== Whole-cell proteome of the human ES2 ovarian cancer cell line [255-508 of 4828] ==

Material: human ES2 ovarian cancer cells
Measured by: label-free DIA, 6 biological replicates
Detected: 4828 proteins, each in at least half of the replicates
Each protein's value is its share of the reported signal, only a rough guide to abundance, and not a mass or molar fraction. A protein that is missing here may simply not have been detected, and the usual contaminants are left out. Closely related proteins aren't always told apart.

symbol,accession,name,abundance (%),found_in
NT5E,P21589,5'-nucleotidase,0.056,6/6
TMEM33,P57088,Transmembrane protein 33,0.056,6/6
MT-CO2,P00403,Cytochrome c oxidase subunit 2,0.056,6/6
CDK1,P06493,Cyclin-dependent kinase 1,0.056,6/6
HADHB,P55084,"Trifunctional enzyme subunit beta, mitochondrial",0.056,6/6
TXNDC17,Q9BRA2,Thioredoxin domain-containing protein 17,0.056,6/6
PHGDH,O43175,D-3-phosphoglycerate dehydrogenase,0.056,6/6
RHOC/RHOA,P08134,Rho-related GTP-binding protein RhoC,0.055,6/6
RPL36,Q9Y3U8,Large ribosomal subunit protein eL36,0.055,6/6
PSMA1,P25786,Proteasome subunit alpha type-1,0.055,6/6
DARS1,P14868,"Aspartate--tRNA ligase, cytoplasmic",0.054,6/6
SERBP1,Q8NC51,SERPINE1 mRNA-binding protein 1,0.054,6/6
ST13P5,Q8NFI4,Putative protein FAM10A5,0.054,6/6
PSMA6,P60900,Proteasome subunit alpha type-6,0.054,6/6
NACA,E9PAV3,"Nascent polypeptide-associated complex subunit alpha, muscle-specific form",0.054,6/6
HNRNPH1,P31943,Heterogeneous nuclear ribonucleoprotein H,0.054,6/6
PSMC2,P35998,26S proteasome regulatory subunit 7,0.053,6/6
KPNB1,Q14974,Importin subunit beta-1,0.053,6/6
CAD,P27708,Multifunctional protein CAD,0.053,6/6
RPL12,P30050,Large ribosomal subunit protein uL11,0.052,6/6
YWHAQ,P27348,14-3-3 protein theta,0.052,6/6
MYL12B,O14950,Myosin regulatory light chain 12B,0.052,6/6
COTL1,Q14019,Coactosin-like protein,0.052,6/6
GMPS,P49915,GMP synthase [glutamine-hydrolyzing],0.051,6/6
CCT7,Q99832,T-complex protein 1 subunit eta,0.051,6/6
ACOT7,O00154,Cytosolic acyl coenzyme A thioester hydrolase,0.051,6/6
SLC25A5,P05141,ADP/ATP translocase 2,0.051,6/6
COX4I1,P13073,"Cytochrome c oxidase subunit 4 isoform 1, mitochondrial",0.05,6/6
DHCR7,Q9UBM7,7-dehydrocholesterol reductase,0.05,6/6
PSMD2,Q13200,26S proteasome non-ATPase regulatory subunit 2,0.05,6/6
ATP1A1,P05023,Sodium/potassium-transporting ATPase subunit alpha-1,0.05,6/6
ETF1,P62495,Eukaryotic peptide chain release factor subunit 1,0.05,6/6
SNRPD2,P62316,Small nuclear ribonucleoprotein Sm D2,0.05,6/6
MACROH2A1,O75367,Core histone macro-H2A.1,0.05,6/6
DDAH1,O94760,"N(G),N(G)-dimethylarginine dimethylaminohydrolase 1",0.05,6/6
FASN,P49327,Fatty acid synthase,0.05,6/6
PSMA7,O14818,Proteasome subunit alpha type-7,0.049,6/6
SND1,Q7KZF4,Staphylococcal nuclease domain-containing protein 1,0.049,6/6
PGAM1,P18669,Phosphoglycerate mutase 1,0.049,6/6
CANX,P27824,Calnexin,0.049,6/6
GPI,P06744,Glucose-6-phosphate isomerase,0.049,6/6
SSR1,P43307,Translocon-associated protein subunit alpha,0.049,6/6
GANAB,Q14697,Neutral alpha-glucosidase AB,0.049,6/6
PFDN2,Q9UHV9,Prefoldin subunit 2,0.049,6/6
MDH1,P40925,"Malate dehydrogenase, cytoplasmic",0.049,6/6
RPL28,P46779,Large ribosomal subunit protein eL28,0.049,6/6
RPN1,P04843,Dolichyl-diphosphooligosaccharide--protein glycosyltransferase subunit 1,0.049,6/6
PSMA3,P25788,Proteasome subunit alpha type-3,0.049,6/6
IRGQ,Q8WZA9,Immunity-related GTPase family Q protein,0.048,5/6
RPLP1,P05386,Large ribosomal subunit protein P1,0.048,6/6
TXNDC12,O95881,Thioredoxin domain-containing protein 12,0.048,6/6
PDIA4,P13667,Protein disulfide-isomerase A4,0.048,6/6
PLEC,Q15149,Plectin,0.048,6/6
HMGB1,P09429,High mobility group protein B1,0.048,6/6
UBE2K,P61086,Ubiquitin-conjugating enzyme E2 K,0.048,6/6
TPM4,P67936,Tropomyosin alpha-4 chain,0.048,6/6
SRSF1,Q07955,Serine/arginine-rich splicing factor 1,0.048,6/6
LRPPRC,P42704,"Leucine-rich PPR motif-containing protein, mitochondrial",0.048,6/6
ANP32A,P39687,Acidic leucine-rich nuclear phosphoprotein 32 family member A,0.047,6/6
GOT2,P00505,"Aspartate aminotransferase, mitochondrial",0.047,6/6
SRM,P19623,Spermidine synthase,0.047,6/6
PTK2,Q05397,Focal adhesion kinase 1,0.047,6/6
MYL6,P60660,Myosin light polypeptide 6,0.047,6/6
SHMT2,P34897,"Serine hydroxymethyltransferase, mitochondrial",0.047,6/6
PGD,P52209,"6-phosphogluconate dehydrogenase, decarboxylating",0.047,6/6
ITGB1,P05556,Integrin beta-1,0.047,6/6
COPA,P53621,Coatomer subunit alpha,0.047,6/6
ACTN4,O43707,Alpha-actinin-4,0.046,6/6
KHSRP,Q92945,Far upstream element-binding protein 2,0.046,6/6
PTBP1,P26599,Polypyrimidine tract-binding protein 1,0.046,6/6
HSPH1,Q92598,Heat shock protein 105 kDa,0.046,6/6
PSMA2,P25787,Proteasome subunit alpha type-2,0.046,6/6
GLO1,Q04760,Lactoylglutathione lyase,0.046,6/6
HSPA1L,P34931,Heat shock 70 kDa protein 1-like,0.046,6/6
KRT7,P08729,"Keratin, type II cytoskeletal 7",0.046,6/6
NONO,Q15233,Non-POU domain-containing octamer-binding protein,0.045,6/6
ESD,P10768,S-formylglutathione hydrolase,0.045,6/6
APEX1,P27695,DNA repair nuclease/redox regulator APEX1,0.045,6/6
RUVBL1,Q9Y265,RuvB-like 1,0.045,6/6
MTHFD1,P11586,"C-1-tetrahydrofolate synthase, cytoplasmic",0.045,6/6
LSM3,P62310,U6 snRNA-associated Sm-like protein LSm3,0.045,6/6
G3BP1,Q13283,Ras GTPase-activating protein-binding protein 1,0.045,6/6
RPLP2,P05387,Large ribosomal subunit protein P2,0.045,6/6
KHDRBS1,Q07666,"KH domain-containing, RNA-binding, signal transduction-associated protein 1",0.044,6/6
CUTA,O60888,Protein CutA,0.044,6/6
RAC3/RAC1,P60763,Ras-related C3 botulinum toxin substrate 3,0.044,6/6
TXNDC5,Q8NBS9,Thioredoxin domain-containing protein 5,0.044,6/6
PFKP,Q01813,"ATP-dependent 6-phosphofructokinase, platelet type",0.044,6/6
YWHAE,P62258,14-3-3 protein epsilon,0.043,6/6
RABL3,Q5HYI8,Rab-like protein 3,0.043,6/6
CPNE3,O75131,Copine-3,0.043,6/6
CAPZB,P47756,F-actin-capping protein subunit beta,0.043,6/6
DEK,P35659,Protein DEK,0.043,6/6
AMPD2,Q01433,AMP deaminase 2,0.043,6/6
STOML2,Q9UJZ1,"Stomatin-like protein 2, mitochondrial",0.043,6/6
TALDO1,P37837,Transaldolase,0.043,6/6
PSMB6,P28072,Proteasome subunit beta type-6,0.043,6/6
TUFM,P49411,"Elongation factor Tu, mitochondrial",0.043,6/6
SF3B1,O75533,Splicing factor 3B subunit 1,0.043,6/6
UCHL5,Q9Y5K5,Ubiquitin carboxyl-terminal hydrolase isozyme L5,0.043,6/6
CFL2,Q9Y281,Cofilin-2,0.043,6/6
SNRNP70,P08621,U1 small nuclear ribonucleoprotein 70 kDa,0.042,6/6
RUVBL2,Q9Y230,RuvB-like 2,0.042,6/6
EIF3C,Q99613,Eukaryotic translation initiation factor 3 subunit C,0.042,6/6
ATP5MG,O75964,"ATP synthase F(0) complex subunit g, mitochondrial",0.042,6/6
TUBB6,Q9BUF5,Tubulin beta-6 chain,0.042,6/6
CALU,O43852,Calumenin,0.042,6/6
PFAS,O15067,Phosphoribosylformylglycinamidine synthase,0.042,6/6
NAMPT,P43490,Nicotinamide phosphoribosyltransferase,0.042,6/6
RPL32,P62910,Large ribosomal subunit protein eL32,0.042,6/6
CNN3,Q15417,Calponin-3,0.042,6/6
RPS29,P62273,Small ribosomal subunit protein uS14,0.041,6/6
RABL6,Q3YEC7,Rab-like protein 6,0.041,6/6
CAP1,Q01518,Adenylyl cyclase-associated protein 1,0.041,6/6
TERF2IP,Q9NYB0,Telomeric repeat-binding factor 2-interacting protein 1,0.041,6/6
TLN1,Q9Y490,Talin-1,0.041,6/6
TMSB4X,P62328,Thymosin beta-4,0.041,6/6
PABPC4,Q13310,Polyadenylate-binding protein 4,0.041,6/6
RANBP1,P43487,Ran-specific GTPase-activating protein,0.041,6/6
MCM7,P33993,DNA replication licensing factor MCM7,0.041,6/6
MMP3,P08254,Stromelysin-1,0.04,5/6
SEPTIN2,Q15019,Septin-2,0.04,6/6
NOP2,P46087,28S rRNA (cytosine(4447)-C(5))-methyltransferase,0.04,6/6
SET,Q01105,Protein SET,0.04,6/6
ACP1,P24666,Low molecular weight phosphotyrosine protein phosphatase,0.04,6/6
PSMA4,P25789,Proteasome subunit alpha type-4,0.04,6/6
PSMC4,P43686,26S proteasome regulatory subunit 6B,0.04,6/6
VDAC1,P21796,Non-selective voltage-gated ion channel VDAC1,0.039,6/6
TOP1,P11387,DNA topoisomerase 1,0.039,6/6
PCBP3/PCBP1/PCBP2,P57721,Poly(rC)-binding protein 3,0.039,6/6
CORO1C,Q9ULV4,Coronin-1C,0.039,6/6
LASP1,Q14847,LIM and SH3 domain protein 1,0.039,6/6
RCC1,P18754,Regulator of chromosome condensation,0.039,6/6
CALM1/CALM2/CALM3,P0DP23,Calmodulin-1,0.039,6/6
CS,O75390,"Citrate synthase, mitochondrial",0.039,6/6
EWSR1,Q01844,RNA-binding protein EWS,0.039,6/6
PSMD8,P48556,26S proteasome non-ATPase regulatory subunit 8,0.038,6/6
DDX3X,O00571,ATP-dependent RNA helicase DDX3X,0.038,6/6
SBF1,O95248,Myotubularin-related protein 5,0.038,6/6
EIF4A3,P38919,Eukaryotic initiation factor 4A-III,0.038,6/6
PSMB1,P20618,Proteasome subunit beta type-1,0.038,6/6
UBE2M,P61081,NEDD8-conjugating enzyme Ubc12,0.038,6/6
PDIA6,Q15084,Protein disulfide-isomerase A6,0.038,6/6
ILF3,Q12906,Interleukin enhancer-binding factor 3,0.038,6/6
ZYX,Q15942,Zyxin,0.038,6/6
SEC22B,O75396,Vesicle-trafficking protein SEC22b,0.037,6/6
PAICS,P22234,Bifunctional phosphoribosylaminoimidazole carboxylase/phosphoribosylaminoimidazole succinocarboxamide synthetase,0.037,6/6
HSPA4,P34932,Heat shock 70 kDa protein 4,0.037,6/6
HDGF,P51858,Hepatoma-derived growth factor,0.037,6/6
HNRNPUL2,Q1KMD3,Heterogeneous nuclear ribonucleoprotein U-like protein 2,0.037,6/6
SLBP,Q14493,Histone RNA hairpin-binding protein,0.037,6/6
ITGA3,P26006,Integrin alpha-3,0.037,6/6
CCN1,O00622,CCN family member 1,0.037,6/6
API5,Q9BZZ5,Apoptosis inhibitor 5,0.037,6/6
SLIRP,Q9GZT3,"SRA stem-loop-interacting RNA-binding protein, mitochondrial",0.037,6/6
PSME1,Q06323,Proteasome activator complex subunit 1,0.037,6/6
GLRX3,O76003,Glutaredoxin-3,0.036,6/6
FEN1,P39748,Flap endonuclease 1,0.036,6/6
MKI67,P46013,Proliferation marker protein Ki-67,0.036,6/6
CD44,P16070,CD44 antigen,0.036,6/6
GARS1,P41250,Glycine--tRNA ligase,0.036,6/6
PPP2R1A,P30153,Serine/threonine-protein phosphatase 2A 65 kDa regulatory subunit A alpha isoform,0.036,6/6
ARPC5,O15511,Actin-related protein 2/3 complex subunit 5,0.036,6/6
PSMB7,Q99436,Proteasome subunit beta type-7,0.036,6/6
ANP32B,Q92688,Acidic leucine-rich nuclear phosphoprotein 32 family member B,0.036,6/6
MAT2A,P31153,S-adenosylmethionine synthase isoform type-2,0.036,6/6
RAC1,P63000,Ras-related C3 botulinum toxin substrate 1,0.036,6/6
RECQL,P46063,ATP-dependent DNA helicase Q1,0.036,6/6
FKBP4,Q02790,Peptidyl-prolyl cis-trans isomerase FKBP4,0.036,6/6
FUS,P35637,RNA-binding protein FUS,0.036,6/6
RNH1,P13489,Ribonuclease inhibitor,0.036,6/6
VPS26A,O75436,Vacuolar protein sorting-associated protein 26A,0.036,6/6
FBXL6,Q8N531,F-box/LRR-repeat protein 6,0.035,5/6
CSRP1,P21291,Cysteine and glycine-rich protein 1,0.035,6/6
COPB2,P35606,Coatomer subunit beta',0.035,6/6
COPB1,P53618,Coatomer subunit beta,0.035,6/6
AK2,P54819,"Adenylate kinase 2, mitochondrial",0.035,6/6
VAPA,Q9P0L0,Vesicle-associated membrane protein-associated protein A,0.035,6/6
LMNA,P02545,Prelamin-A/C,0.035,6/6
CBX3,Q13185,Chromobox protein homolog 3,0.035,6/6
MARCKS,P29966,Myristoylated alanine-rich C-kinase substrate,0.035,6/6
PGM3,O95394,Phosphoacetylglucosamine mutase,0.035,6/6
CLTA,P09496,Clathrin light chain A,0.035,6/6
EIF3A,Q14152,Eukaryotic translation initiation factor 3 subunit A,0.035,6/6
CDKN2A,P42771,Cyclin-dependent kinase inhibitor 2A,0.035,6/6
RAB11A/RAB11B,P62491,Ras-related protein Rab-11A,0.034,6/6
RPL37A,P61513,Large ribosomal subunit protein eL43,0.034,6/6
EIF4H,Q15056,Eukaryotic translation initiation factor 4H,0.034,6/6
ACLY,P53396,ATP-citrate synthase,0.034,6/6
YWHAB,P31946,14-3-3 protein beta/alpha,0.034,6/6
SEPTIN7,Q16181,Septin-7,0.034,6/6
DYNC1H1,Q14204,Cytoplasmic dynein 1 heavy chain 1,0.033,6/6
TPM3,P06753,Tropomyosin alpha-3 chain,0.033,6/6
PRDX2,P32119,Peroxiredoxin-2,0.033,6/6
OAT,P04181,"Ornithine aminotransferase, mitochondrial",0.033,6/6
PGLS,O95336,6-phosphogluconolactonase,0.033,6/6
EHD4,Q9H223,EH domain-containing protein 4,0.033,6/6
SSB,P05455,Lupus La protein,0.033,6/6
GNL3,Q9BVP2,Guanine nucleotide-binding protein-like 3,0.033,6/6
CTPS1,P17812,CTP synthase 1,0.033,6/6
FUBP1,Q96AE4,Far upstream element-binding protein 1,0.033,6/6
TNPO2/TNPO1,O14787,Transportin-2,0.033,6/6
CAV1,Q03135,Caveolin-1,0.032,6/6
CHORDC1,Q9UHD1,Cysteine and histidine-rich domain-containing protein 1,0.032,6/6
EIF3B,P55884,Eukaryotic translation initiation factor 3 subunit B,0.032,6/6
NOSIP,Q9Y314,Nitric oxide synthase-interacting protein,0.032,6/6
CDV3,Q9UKY7,Protein CDV3 homolog,0.032,6/6
DPY30,Q9C005,Protein dpy-30 homolog,0.032,6/6
PRDX4,Q13162,Peroxiredoxin-4,0.032,6/6
RBM14,Q96PK6,RNA-binding protein 14,0.032,6/6
ACTN1,P12814,Alpha-actinin-1,0.032,6/6
MCTS1,Q9ULC4,Malignant T-cell-amplified sequence 1,0.032,6/6
CKAP4,Q07065,Cytoskeleton-associated protein 4,0.032,6/6
PRMT1,Q99873,Protein arginine N-methyltransferase 1,0.032,6/6
GNPDA1,P46926,Glucosamine-6-phosphate deaminase 1,0.032,6/6
LMAN1,P49257,Protein ERGIC-53,0.032,6/6
ACTR2,P61160,Actin-related protein 2,0.032,6/6
IFI16,Q16666,Gamma-interferon-inducible protein 16,0.031,6/6
RPS20,P60866,Small ribosomal subunit protein uS10,0.031,6/6
RPL35A,P18077,Large ribosomal subunit protein eL33,0.031,6/6
RBM4B/RBM4,Q9BQ04,RNA-binding protein 4B,0.031,6/6
OTUB1,Q96FW1,Ubiquitin thioesterase OTUB1,0.031,6/6
RALY,Q9UKM9,RNA-binding protein Raly,0.031,6/6
TARS1,P26639,"Threonine--tRNA ligase 1, cytoplasmic",0.031,6/6
TRAP1,Q12931,"Heat shock protein 75 kDa, mitochondrial",0.031,6/6
GART,P22102,Trifunctional purine biosynthetic protein adenosine-3,0.031,6/6
RPS10,P46783,Small ribosomal subunit protein eS10,0.031,6/6
PSMD1,Q99460,26S proteasome non-ATPase regulatory subunit 1,0.031,6/6
U2AF2,P26368,Splicing factor U2AF 65 kDa subunit,0.031,6/6
LYPLA1,O75608,Acyl-protein thioesterase 1,0.031,6/6
SRSF9,Q13242,Serine/arginine-rich splicing factor 9,0.031,6/6
PUF60,Q9UHX1,Poly(U)-binding-splicing factor PUF60,0.03,6/6
CLTCL1/CLTC,P53675,Clathrin heavy chain 2,0.03,6/6
GTF2I,P78347,General transcription factor II-I,0.03,6/6
ST13,P50502,Hsc70-interacting protein,0.03,6/6
CSTB,P04080,Cystatin-B,0.03,6/6
CAST,P20810,Calpastatin,0.03,6/6
VMA21,Q3ZAQ7,Vacuolar ATPase assembly integral membrane protein VMA21,0.03,6/6
CYB5R3,P00387,NADH-cytochrome b5 reductase 3,0.03,6/6
COLEC12,Q5KU26,Collectin-12,0.03,6/6
KARS1,Q15046,Lysine--tRNA ligase,0.03,6/6
CDC123,O75794,Translation initiation factor eIF2 assembly protein,0.03,6/6
MRPL12,P52815,Large ribosomal subunit protein bL12m,0.03,6/6
SRP9,P49458,Signal recognition particle 9 kDa protein,0.03,6/6
EIF3H,O15372,Eukaryotic translation initiation factor 3 subunit H,0.03,6/6
SCRN1,Q12765,Secernin-1,0.03,6/6
DDX54,Q8TDD1,ATP-dependent RNA helicase DDX54,0.029,6/6
LMNB2,Q03252,Lamin-B2,0.029,6/6
ELAVL1,Q15717,ELAV-like protein 1,0.029,6/6
HLTF,Q14527,Helicase-like transcription factor,0.029,6/6
VARS1,P26640,Valine--tRNA ligase,0.029,6/6
COX5B,P10606,"Cytochrome c oxidase subunit 5B, mitochondrial",0.029,6/6
SLC25A11,Q02978,Mitochondrial 2-oxoglutarate/malate carrier protein,0.029,6/6
MTPN,P58546,Myotrophin,0.029,6/6